Title: Escherichia coli sspA, Stringent starvation protein A [P0ACA3]

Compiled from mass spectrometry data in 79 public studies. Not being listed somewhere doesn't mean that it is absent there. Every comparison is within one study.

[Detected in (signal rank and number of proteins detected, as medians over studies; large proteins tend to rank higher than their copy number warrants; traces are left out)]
cultured cells (Escherichia coli with Piromyces finnis)	rank 170 of 1600 (1 study)
biofilm	rank 240 of 2100 (2 studies)
cultured cells (Escherichia coli with Escherichia phage hildybeyeler)	rank 270 of 2400 (1 study)
cultured cells	rank 260 of 1600 (68 studies, middle half 170 to 350)
cultured cells (Escherichia coli with Escherichia virus T7)	rank 360 of 2700 (1 study)
adhered cells	rank 270 of 1000 (1 study)
cultured cells (Escherichia coli with Eggerthella lenta)	rank 440 of 1300 (1 study)
SNU-C5 cells (Homo sapiens with Escherichia coli)	rank 5300 of 9100 (1 study)

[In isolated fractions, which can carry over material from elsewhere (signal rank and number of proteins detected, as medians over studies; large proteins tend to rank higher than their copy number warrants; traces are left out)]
cultured cells, 20S particles	rank 150 of 1100 (1 study)
cultured cells, extracellular vesicles	rank 120 of 750 (1 study)
cultured cells, 50S ribosomal subunits	rank 140 of 560 (1 study)
cultured cells, Tris-soluble fraction	rank 220 of 830 (1 study)
cultured cells, soluble fraction	rank 370 of 2100 (1 study)
cultured cells, 40S particles	rank 260 of 1000 (1 study)
cultured cells, 30S ribosomal particles	rank 290 of 1000 (1 study)
cultured cells, insoluble fraction	rank 510 of 2000 (2 studies, 470 to 540)
cultured cells, soluble high molecular weight fraction	rank 540 of 1800 (1 study)

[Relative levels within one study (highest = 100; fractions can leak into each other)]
fractions of cultured cells: Tris-soluble fraction 100

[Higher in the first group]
evolved K4Me2 vs K4e parental strain, during mevalonate production [engineered formatotrophic Escherichia coli K4 strains carrying the mevalonate pathway plasmid]: 1.7x (n=4)
stationary phase (22 h) vs exponential phase (3 h) [Escherichia coli BLR(DE3) cells grown in Luria Bertani broth]: 1.9x (n=5)
EPEC-1 infection (2 h) vs uninfected [human SNU-C5 colorectal cancer cells]: 37x (n=2)
EPEC-2 infection (2 h) vs uninfected [human SNU-C5 colorectal cancer cells]: 27x (n=2)
EPEC-1 TirAA infection (2 h) vs uninfected [human SNU-C5 colorectal cancer cells]: 41x (n=2)

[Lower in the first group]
periplasmic hGH production (DsbA signal peptide) vs empty vector [Escherichia coli W3110 Δrha cells carrying a rhamnose-inducible expression vector, grown in LB]: 2.5x (n=3)
periplasmic hGH production (OmpA signal peptide) vs empty vector [Escherichia coli W3110 Δrha cells carrying a rhamnose-inducible expression vector, grown in LB]: 2.6x (n=3)
90 min outgrowth vs stationary phase (0 min) [Escherichia coli K-12 cells growing in LB]: 4.6x (n=2)

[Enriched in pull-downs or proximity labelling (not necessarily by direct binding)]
RpoB-SPA pull-down vs untagged K12 mock pull-down [anti-FLAG pull-downs from Escherichia coli K12 lysate with TEV elution]: 1900x (n=3, technical repeats)
RpoC-3xFLAG pull-down vs no-FLAG control pull-down [anti-FLAG pull-downs from formaldehyde-crosslinked Escherichia coli MG1655 cultures]: 61x (n=3)
CedA-3xFLAG pull-down vs no-FLAG control pull-down [anti-FLAG pull-downs from formaldehyde-crosslinked Escherichia coli MG1655 cultures]: 10x (n=3)

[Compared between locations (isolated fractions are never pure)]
outer membrane vesicles vs parent whole bacteria [Escherichia coli cultured cells]: 1.7x lower (n=3)